**AC139642.2 Uncharacterized protein in Rattus norvegicus**

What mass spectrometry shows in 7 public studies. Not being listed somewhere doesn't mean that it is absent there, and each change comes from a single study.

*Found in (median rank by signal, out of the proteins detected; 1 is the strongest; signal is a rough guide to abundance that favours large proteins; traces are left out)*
• testis: no. 1700 of 5600 (1 study)
• INS-1E cells: no. 2400 of 10000 (1 study)
• kidney: no. 2400 of 5100 (1 study)
• frontal cortex: no. 2500 of 4800 (1 study)
• lung: no. 4000 of 7600 (2 studies, 1000 to 7000)
• cortical neurons: no. 3200 of 4700 (1 study)

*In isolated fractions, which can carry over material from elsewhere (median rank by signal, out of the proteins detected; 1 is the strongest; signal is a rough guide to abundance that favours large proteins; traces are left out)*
• INS-1E cells, cytoplasm: no. 1300 of 6800 (1 study)

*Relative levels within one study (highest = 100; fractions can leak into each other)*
• lung 100, skeletal muscle 60, testis 53, kidney 32
• tumor cell spheroids 100, angiotumoroids 74, microvascular fragment spheroids 44
• fractions of INS-1E cells: cytoplasm 100, whole 39, membranes 4, nucleus 1

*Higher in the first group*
• angiotumoroid (tumor cells plus microvascular fragments) vs microvascular fragment spheroid [angiotumoroids of primary rat breast tumor cells co-cultured with adipose-derived microvascular fragments in low-attachment culture vs spheroids of rat adipose-derived microvascular fragments grown in low-attachment culture]: 1.7× (n=4)

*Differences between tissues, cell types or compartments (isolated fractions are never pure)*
• defect callus with scaffold vs contralateral bone, diabetic rats, 21 days [femoral bone tissue of rats]: 2.2× higher (n=4)
• cytoplasm vs total lysate [Rattus norvegicus INS-1E cells]: 2× higher (n=3)
• membrane fraction vs total lysate [Rattus norvegicus INS-1E cells]: 11× lower (n=3)
• nucleus vs total lysate [Rattus norvegicus INS-1E cells]: 37× lower (n=3)
• lung vs kidney [Rattus norvegicus]: 2.8× higher (n=4)
• leg muscle vs kidney [Rattus norvegicus]: 2× higher (n=4)
• testis vs kidney [Rattus norvegicus]: 1.7× higher (n=4)